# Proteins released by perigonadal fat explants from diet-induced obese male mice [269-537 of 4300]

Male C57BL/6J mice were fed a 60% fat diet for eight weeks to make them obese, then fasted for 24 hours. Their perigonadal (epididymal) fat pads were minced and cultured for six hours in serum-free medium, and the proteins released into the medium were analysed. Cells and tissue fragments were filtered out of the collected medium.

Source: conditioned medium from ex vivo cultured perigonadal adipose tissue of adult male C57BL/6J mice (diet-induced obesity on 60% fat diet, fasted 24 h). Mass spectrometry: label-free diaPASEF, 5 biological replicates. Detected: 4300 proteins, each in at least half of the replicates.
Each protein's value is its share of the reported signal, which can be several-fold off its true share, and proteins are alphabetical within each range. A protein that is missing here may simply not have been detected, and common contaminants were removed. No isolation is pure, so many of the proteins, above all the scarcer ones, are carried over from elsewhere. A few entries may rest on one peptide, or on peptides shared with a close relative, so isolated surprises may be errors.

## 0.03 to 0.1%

| gene | name | annotated in |
| --- | --- | --- |
| Abcb6 | ATP-binding cassette sub-family B member 6 | cell membrane and mitochondrion |
| Abhd14b | Putative protein-lysine deacylase ABHD14B | cytoplasm and nucleus |
| Abracl | Costars family protein ABRACL |  |
| Acaa1b | 3-ketoacyl-CoA thiolase B, peroxisomal | peroxisome |
| Acaa2 | 3-ketoacyl-CoA thiolase, mitochondrial | mitochondrion |
| Acadl | Long-chain specific acyl-CoA dehydrogenase, mitochondrial | mitochondrion |
| Acat1 | Acetyl-CoA acetyltransferase, mitochondrial | mitochondrion |
| Acat2 | Acetyl-CoA acetyltransferase, cytosolic | cytoplasm and cytosol |
| Aco1 | Cytoplasmic aconitate hydratase | cytoplasm and cytosol |
| Aco2 | Aconitate hydratase, mitochondrial | mitochondrion |
| Acss2 | Acetyl-coenzyme A synthetase, cytoplasmic | cytoplasm and cytosol |
| Acta2 | Actin, aortic smooth muscle | cytoplasm and cytoskeleton |
| Actr1a | Alpha-centractin | cytoplasm and cytoskeleton |
| Actr1b | Beta-centractin | cytoplasm and cytoskeleton |
| Actr3 | Actin-related protein 3 | cytoplasm and cytoskeleton |
| Acyp1 | Acylphosphatase-1 |  |
| Afm | Afamin | secreted |
| Ahcy | Adenosylhomocysteinase | cytoplasm and melanosome |
| Ahcyl2 | Putative adenosylhomocysteinase 3 | cytoplasm and microsome |
| Aifm1 | Apoptosis-inducing factor 1, mitochondrial | mitochondrion and cytoplasm |
| Alad | Delta-aminolevulinic acid dehydratase | cytoplasm and cytosol |
| Aldh1a1 | Aldehyde dehydrogenase 1A1 | cytoplasm and cytosol |
| Aldh2 | Aldehyde dehydrogenase, mitochondrial | mitochondrion |
| Aldh6a1 | Methylmalonate-semialdehyde/malonate-semialdehyde dehydrogenase [acylating], mitochondrial | mitochondrion |
| Anxa1 | Annexin A1 | nucleus and cytoplasm |
| Aoc3 | Amine oxidase [copper-containing] 3 | cell membrane |
| Ap1b1 | AP-1 complex subunit beta-1 | cytoplasmic vesicle and clathrin-coated vesicle membrane |
| Ap2m1 | AP-2 complex subunit mu | cell membrane and membrane |
| Apoa2 | Apolipoprotein A-II | secreted |
| Arcn1 | Coatomer subunit delta | cytoplasm and Golgi |
| Arf1/Arf3 | ADP-ribosylation factor 1 | Golgi and synapse |
| Arhgap1 | Rho GTPase-activating protein 1 | cytoplasm |
| Arhgdib | Rho GDP-dissociation inhibitor 2 | cytoplasm and cytosol |
| Arpc2 | Actin-related protein 2/3 complex subunit 2 | cytoplasm and cytoskeleton |
| Arpc3 | Actin-related protein 2/3 complex subunit 3 | cytoplasm and cytoskeleton |
| Arpc4 | Actin-related protein 2/3 complex subunit 4 | cytoplasm and cytoskeleton |
| Arpc5 | Actin-related protein 2/3 complex subunit 5 | cytoplasm and cytoskeleton |
| Arsb | Arylsulfatase B | lysosome and cell surface |
| Art3 | Ecto-ADP-ribosyltransferase 3 | cell membrane |
| Atic | Bifunctional purine biosynthesis protein ATIC | cytoplasm and cytosol |
| Atox1 | Copper transport protein ATOX1 |  |
| Atp6v1a | V-type proton ATPase catalytic subunit A | cytoplasm and cytosol |
| Atp6v1b2 | V-type proton ATPase subunit B, brain isoform | apical cell membrane and melanosome |
| Atp6v1g1 | V-type proton ATPase subunit G 1 | apical cell membrane |
| Azgp1 | Zinc-alpha-2-glycoprotein | secreted |
| Bcl2l1 | Bcl-2-like protein 1 | mitochondrion and nucleus |
| Bcl2l13 | Bcl-2-like protein 13 | mitochondrion |
| C4b | Complement C4-B | secreted and cell surface |
| Ca2 | Carbonic anhydrase 2 | cytoplasm and cell membrane |
| Cacybp | Calcyclin-binding protein | nucleus and cytoplasm |
| Calr | Calreticulin | endoplasmic reticulum and cytoplasm |
| Capza2 | F-actin-capping protein subunit alpha-2 |  |
| Cast | Calpastatin |  |
| Cat | Catalase | peroxisome |
| Cbr1 | Carbonyl reductase [NADPH] 1 | cytoplasm |
| Cct8 | T-complex protein 1 subunit theta | cytoplasm and cytoskeleton |
| Cd300lg | CMRF35-like molecule 9 | apical cell membrane and basolateral cell membrane |
| Cd44 | CD44 antigen | cell membrane and cell projection |
| Cd93 | Complement component C1q receptor | cell membrane |
| Cfd | Complement factor D | secreted |
| Cfh | Complement factor H | secreted |
| Cfi | Complement factor I | secreted and extracellular space |
| Clta | Clathrin light chain A | cytoplasmic vesicle membrane and membrane |
| Cltb | Clathrin light chain B | cytoplasmic vesicle membrane and membrane |
| Cnbp | CCHC-type zinc finger nucleic acid binding protein | nucleus and cytoplasm |
| Col15a1 | Collagen alpha-1(XV) chain | secreted and extracellular space |
| Copb1 | Coatomer subunit beta | cytoplasm and Golgi |
| Cops3 | COP9 signalosome complex subunit 3 | cytoplasm and nucleus |
| Coro1a | Coronin-1A | cytoplasm and cytoskeleton |
| Coro1c | Coronin-1C | cell membrane and cell projection |
| Cotl1 | Coactosin-like protein | cytoplasm and cytoskeleton |
| Crip2 | Cysteine-rich protein 2 |  |
| Cs | Citrate synthase, mitochondrial | mitochondrion |
| Csf1r | Macrophage colony-stimulating factor 1 receptor | cell membrane |
| Csrp1 | Cysteine and glycine-rich protein 1 | nucleus |
| Cst3 | Cystatin-C | secreted |
| Ctnna1 | Catenin alpha-1 | cytoplasm and cytoskeleton |
| Ctsd | Cathepsin D | lysosome and melanosome |
| Ctss | Cathepsin S | lysosome and secreted |
| Cyrib | CYFIP-related Rac1 interactor B | membrane and mitochondrion |
| Dcn | Decorin | secreted and extracellular space |
| Dctn2 | Dynactin subunit 2 | cytoplasm and cytoskeleton |
| Ddah1 | N(G),N(G)-dimethylarginine dimethylaminohydrolase 1 |  |
| Ddx39b | Spliceosome RNA helicase Ddx39b | nucleus and cytoplasm |
| Dlst | Dihydrolipoyllysine-residue succinyltransferase component of 2-oxoglutarate dehydrogenase complex, mitochondrial | mitochondrion and nucleus |
| Dnpep | Aspartyl aminopeptidase | cytoplasm |
| Dpp3 | Dipeptidyl peptidase 3 | cytoplasm and cytosol |
| Dusp3 | Dual specificity protein phosphatase 3 | nucleus and cytoplasm |
| Dync1h1 | Cytoplasmic dynein 1 heavy chain 1 | cytoplasm and cytoskeleton |
| Ech1 | Delta(3,5)-Delta(2,4)-dienoyl-CoA isomerase, mitochondrial | mitochondrion and peroxisome |
| Eci1 | Enoyl-CoA delta isomerase 1, mitochondrial | mitochondrion |
| Eef1b | Elongation factor 1-beta |  |
| Eef1d | Elongation factor 1-delta | nucleus |
| Ehd1 | EH domain-containing protein 1 | recycling endosome membrane and early endosome membrane |
| Ehd3 | EH domain-containing protein 3 | recycling endosome membrane and cell membrane |
| Eif2s1 | Eukaryotic translation initiation factor 2 subunit 1 | cytoplasm and stress granule |
| Eif5 | Eukaryotic translation initiation factor 5 | cytoplasm |
| Elob | Elongin-B | nucleus |
| Eno3 | Beta-enolase | cytoplasm |
| Ephx2 | Bifunctional epoxide hydrolase 2 | cytoplasm and peroxisome |
| Eprs1 | Bifunctional glutamate/proline--tRNA ligase | cytoplasm and cytosol |
| Esyt1 | Extended synaptotagmin-1 | endoplasmic reticulum and cell membrane |
| Etf1 | Eukaryotic peptide chain release factor subunit 1 | cytoplasm |
| Etfa | Electron transfer flavoprotein subunit alpha, mitochondrial | mitochondrion |
| F2 | Prothrombin |  |
| Fermt2 | Fermitin family homolog 2 | cytoplasm and cell cortex |
| Fgg | Fibrinogen gamma chain | secreted |
| Fh | Fumarate hydratase, mitochondrial | mitochondrion and cytoplasm |
| Fhl1 | Four and a half LIM domains protein 1 | cytoplasm and nucleus |
| Fis1 | Mitochondrial fission 1 protein | mitochondrion and peroxisome |
| Flnc | Filamin-C | cytoplasm and membrane |
| Gamt | Guanidinoacetate N-methyltransferase | cell projection and microvillus |
| Gbe1 | 1,4-alpha-glucan-branching enzyme |  |
| Gbp2 | Guanylate-binding protein 2 | cytoplasmic vesicle membrane and Golgi |
| Gdi1 | Rab GDP dissociation inhibitor alpha | cytoplasm and Golgi |
| Glod4 | Glyoxalase domain-containing protein 4 | mitochondrion |
| Gmfb | Glia maturation factor beta |  |
| Gnb1 | Guanine nucleotide-binding protein G(I)/G(S)/G(T) subunit beta-1 |  |
| Gon4l | GON-4-like protein | nucleus |
| Gpd1l | Glycerol-3-phosphate dehydrogenase 1-like protein | cytoplasm |
| Grb2 | Growth factor receptor-bound protein 2 | nucleus and cytoplasm |
| Grhpr | Glyoxylate reductase/hydroxypyruvate reductase |  |
| Gsta3 | Glutathione S-transferase A3 | cytoplasm |
| Gstm5 | Glutathione S-transferase Mu 5 | cytoplasm |
| H2bc12/H2bc14/H2bc3/… | Histone H2B type 1-K | nucleus and chromosome |
| H3-3a/H3-5/H3c1/… | Histone H3.3 | nucleus and chromosome |
| Hdhd2 | Haloacid dehalogenase-like hydrolase domain-containing protein 2 |  |
| Hebp1 | Heme-binding protein 1 | cytoplasm |
| Hibadh | 3-hydroxyisobutyrate dehydrogenase, mitochondrial | mitochondrion |
| Hibch | 3-hydroxyisobutyryl-CoA hydrolase, mitochondrial | mitochondrion |
| Hint1 | Adenosine 5'-monophosphoramidase HINT1 | cytoplasm and nucleus |
| Hnrnpa1 | Heterogeneous nuclear ribonucleoprotein A1 | nucleus and cytoplasm |
| Hnrnpa3 | Heterogeneous nuclear ribonucleoprotein A3 | nucleus |
| Hnrnpc | Heterogeneous nuclear ribonucleoproteins C1/C2 | nucleus |
| Hnrnpf | Heterogeneous nuclear ribonucleoprotein F | nucleus and nucleoplasm |
| Hnrnpk | Heterogeneous nuclear ribonucleoprotein K | cytoplasm and nucleus |
| Hrg | Histidine-rich glycoprotein | secreted |
| Hsd17b4 | Peroxisomal multifunctional enzyme type 2 | peroxisome |
| Hsp90b1 | Endoplasmin | endoplasmic reticulum and sarcoplasmic reticulum lumen |
| Hspa12a | Heat shock 70 kDa protein 12A | cytoplasm and nucleus |
| Hspa1a/Hspa1b | Heat shock 70 kDa protein 1A | cytoplasm and nucleus |
| Hspa4 | Heat shock 70 kDa protein 4 | cytoplasm |
| Hspa9 | Stress-70 protein, mitochondrial | mitochondrion and nucleus |
| Hspb1 | Heat shock protein beta-1 | cytoplasm and nucleus |
| Hspd1 | 60 kDa heat shock protein, mitochondrial | mitochondrion |
| Hspg2 | Basement membrane-specific heparan sulfate proteoglycan core protein | secreted and extracellular space |
| Idh3a | Isocitrate dehydrogenase [NAD] subunit alpha, mitochondrial | mitochondrion |
| Igfbp7 | Insulin-like growth factor-binding protein 7 | secreted |
| Ighg1 | Ig gamma-1 chain C region secreted form | secreted |
| Igkc | Immunoglobulin kappa constant |  |
| Il1rap | Interleukin-1 receptor accessory protein | cell membrane and secreted |
| Inhca | Inhibitor of carbonic anhydrase | secreted |
| Ipo5 | Importin-5 | cytoplasm and nucleus |
| Ipo9 | Importin-9 | cytoplasm and nucleus |
| Isoc1 | Isochorismatase domain-containing protein 1 |  |
| Itih4 | Inter alpha-trypsin inhibitor, heavy chain 4 | secreted |
| Kctd12 | BTB/POZ domain-containing protein KCTD12 | presynaptic cell membrane and postsynaptic cell membrane |
| Kpnb1 | Importin subunit beta-1 | cytoplasm and nucleus |
| Lap3 | Cytosol aminopeptidase | cytoplasm |
| Lasp1 | LIM and SH3 domain protein 1 | cytoplasm and cell cortex |
| Lmna | Prelamin-A/C | nucleus and nucleoplasm |
| Lmnb1 | Lamin-B1 | nucleus |
| Lyz2 | Lysozyme C-2 | secreted |
| Marcks | Myristoylated alanine-rich C-kinase substrate | cell membrane and cytoplasm |
| Msra | Mitochondrial peptide methionine sulfoxide reductase | mitochondrion and cytoplasm |
| Mtpn | Myotrophin | cytoplasm and nucleus |
| Mup17 | Major urinary protein 17 | secreted |
| Myl6 | Myosin light polypeptide 6 |  |
| Myl6b | Myosin light chain 6B |  |
| Naca | Nascent polypeptide-associated complex subunit alpha, muscle-specific form | cytoplasm and nucleus |
| Nampt | Nicotinamide phosphoribosyltransferase | nucleus and cytoplasm |
| Nap1l4 | Nucleosome assembly protein 1-like 4 | nucleus and cytoplasm |
| Naxe | NAD(P)H-hydrate epimerase | mitochondrion and secreted |
| Nit2 | Omega-amidase NIT2 | cytoplasm |
| Nnmt | Nicotinamide N-methyltransferase | cytoplasm |
| Npepps | Puromycin-sensitive aminopeptidase | cytoplasm and cytosol |
| Npr3 | Atrial natriuretic peptide receptor 3 | cell membrane |
| Nsfl1c | NSFL1 cofactor p47 | nucleus and Golgi |
| Ogn | Mimecan | secreted and extracellular space |
| Ola1 | Obg-like ATPase 1 | cytoplasm and nucleus |
| Ostf1 | Osteoclast-stimulating factor 1 | cytoplasm |
| Oxsr1 | Serine/threonine-protein kinase OSR1 | cytoplasm |
| Pafah1b2 | Platelet-activating factor acetylhydrolase IB subunit alpha2 | cytoplasm |
| Palmd | Palmdelphin | cytoplasm and cell projection |
| Park7 | Parkinson disease protein 7 homolog | cell membrane and cytoplasm |
| Pc | Pyruvate carboxylase, mitochondrial | mitochondrion |
| Pcbp1 | Poly(rC)-binding protein 1 | nucleus and cytoplasm |
| Pcbp2 | Poly(rC)-binding protein 2 | nucleus and cytoplasm |
| Pck1 | Phosphoenolpyruvate carboxykinase, cytosolic [GTP] | cytoplasm and cytosol |
| Pdia6 | Protein disulfide-isomerase A6 | endoplasmic reticulum and cell membrane |
| Pdxk | Pyridoxal kinase | cytoplasm and cytosol |
| Plaat3 | Phospholipase A and acyltransferase 3 | cell membrane and cytoplasm |
| Pls3 | Plastin-3 | cytoplasm |
| Pltp | Phospholipid transfer protein | secreted and nucleus |
| Pnpla2 | Patatin-like phospholipase domain-containing protein 2 | lipid droplet and cell membrane |
| Pon1 | Serum paraoxonase/arylesterase 1 | secreted and extracellular space |
| Ppib | Peptidyl-prolyl cis-trans isomerase B | endoplasmic reticulum and melanosome |
| Ppm1a | Protein phosphatase 1A | nucleus and cytoplasm |
| Ppp2ca | Serine/threonine-protein phosphatase 2A catalytic subunit alpha isoform | cytoplasm and nucleus |
| Ppp2r5a | Serine/threonine-protein phosphatase 2A 56 kDa regulatory subunit alpha isoform | cytoplasm and nucleus |
| Prdx3 | Thioredoxin-dependent peroxide reductase, mitochondrial | mitochondrion and cytoplasm |
| Prep | Prolyl endopeptidase | cytoplasm |
| Prkaca | cAMP-dependent protein kinase catalytic subunit alpha | cytoplasm and cell membrane |
| Prxl2b | Prostamide/prostaglandin F synthase | cytoplasm and cytosol |
| Psap | Prosaposin | secreted and lysosome |
| Psma7 | Proteasome subunit alpha type-7 | cytoplasm and nucleus |
| Psmb1 | Proteasome subunit beta type-1 | cytoplasm and nucleus |
| Psmb2 | Proteasome subunit beta type-2 | cytoplasm and nucleus |
| Psmb3 | Proteasome subunit beta type-3 | cytoplasm and nucleus |
| Psmb4 | Proteasome subunit beta type-4 | cytoplasm and nucleus |
| Psmc2 | 26S proteasome regulatory subunit 7 | cytoplasm |
| Psme2 | Proteasome activator complex subunit 2 |  |
| Ptgr2 | Prostaglandin reductase 2 | cytoplasm |
| Ptpa | Serine/threonine-protein phosphatase 2A activator | cytoplasm and nucleus |
| Pura | Transcriptional activator protein Pur-alpha | nucleus |
| Pygl | Glycogen phosphorylase, liver form | cytoplasm and cytosol |
| Qdpr | Dihydropteridine reductase |  |
| Qsox1 | Sulfhydryl oxidase 1 | Golgi and secreted |
| Rab1a | Ras-related protein Rab-1A | Golgi and endoplasmic reticulum |
| Rab1b | Ras-related protein Rab-1B | cytoplasm and membrane |
| Ran | GTP-binding nuclear protein Ran | nucleus and cytoplasm |
| Rap1b | Ras-related protein Rap-1b | cell membrane and cytoplasm |
| Rbmx | RNA-binding motif protein, X chromosome | nucleus |
| Rnh1 | Ribonuclease inhibitor | cytoplasm and nucleus |
| Rnpep | Aminopeptidase B | secreted |
| Rplp1 | Large ribosomal subunit protein P1 |  |
| Rrbp1 | Ribosome-binding protein 1 | endoplasmic reticulum |
| S100a11 | Protein S100-A11 | cytoplasm and nucleus |
| S100a4 | Protein S100-A4 | secreted and nucleus |
| S100a6 | Protein S100-A6 | nucleus and cytoplasm |
| Sars1 | Serine--tRNA ligase, cytoplasmic | cytoplasm and nucleus |
| Sec23a | Protein transport protein Sec23A | cytoplasmic vesicle and copii-coated vesicle membrane |
| Serpina6 | Corticosteroid-binding globulin | secreted |
| Serpinb6 | Serpin B6 | cytoplasm |
| Serpinb8 | Serpin B8 | cytoplasm |
| Serpinf2 | Alpha-2-antiplasmin | secreted |
| Sgta | Small glutamine-rich tetratricopeptide repeat-containing protein alpha | cytoplasm and nucleus |
| Sh3bgrl3 | SH3 domain-binding glutamic acid-rich-like protein 3 | cytoplasm and cytosol |
| Skp1 | S-phase kinase-associated protein 1 |  |
| Snx5 | Sorting nexin-5 | endosome and early endosome |
| Sorbs1 | Sorbin and SH3 domain-containing protein 1 | cell junction and adherens junction |
| Srm | Spermidine synthase |  |
| St13 | Hsc70-interacting protein | cytoplasm |
| Stip1 | Stress-induced-phosphoprotein 1 | cytoplasm and nucleus |
| Sumo3 | Small ubiquitin-related modifier 3 | cytoplasm and nucleus |
| Syap1 | Synapse-associated protein 1 | cytoplasm and perinuclear region |
| Syncrip | Heterogeneous nuclear ribonucleoprotein Q | nucleus and nucleoplasm |
| Tagln | Transgelin | cytoplasm |
| Tax1bp3 | Tax1-binding protein 3 | cytoplasm and nucleus |
| Thbs1 | Thrombospondin-1 | secreted and cell surface |
| Tln1 | Talin-1 | cell projection and ruffle membrane |
| Tpd52l2 | Tumor protein D54 |  |
| Tsn | Translin | cytoplasm and nucleus |
| Tubb2a | Tubulin beta-2A chain | cytoplasm and cytoskeleton |
| Tubb5 | Tubulin beta-5 chain | cytoplasm and cytoskeleton |
| Twf1 | Twinfilin-1 | cytoplasm and cytoskeleton |
| Txnl1 | Thioredoxin-like protein 1 | cytoplasm and nucleus |
| Uba1 | Ubiquitin-like modifier-activating enzyme 1 | cytoplasm and mitochondrion |
| Ube2v2 | Ubiquitin-conjugating enzyme E2 variant 2 |  |
| Ubl7 | Ubiquitin-like protein 7 |  |
| Ufm1 | Ubiquitin-fold modifier 1 | nucleus and cytoplasm |
| Ugp2 | UTP--glucose-1-phosphate uridylyltransferase | cytoplasm |
| Uso1 | General vesicular transport factor p115 | cytoplasm and cytosol |
| Usp14 | Ubiquitin carboxyl-terminal hydrolase 14 | cytoplasm and cell membrane |
| Vps26b | Vacuolar protein sorting-associated protein 26B | cytoplasm and membrane |
| Vps29 | Vacuolar protein sorting-associated protein 29 | cytoplasm and membrane |
| Yars1 | Tyrosine--tRNA ligase, cytoplasmic | cytoplasm and nucleus |
| Ybx1 | Y-box-binding protein 1 | cytoplasm and nucleus |
| Ywhah | 14-3-3 protein eta | cytoplasm |